Title: Sus scrofa GORASP1 – Golgi reassembly stacking protein 1

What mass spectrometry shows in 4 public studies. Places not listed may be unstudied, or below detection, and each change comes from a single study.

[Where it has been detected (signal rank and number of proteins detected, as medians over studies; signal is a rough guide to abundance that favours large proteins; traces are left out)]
liver  #3100 of 5600 (1 study)
pancreatic ductal organoids  #4400 of 8300 (1 study)
lung  #4200 of 6100 (1 study)
pancreas  #4800 of 6900 (1 study)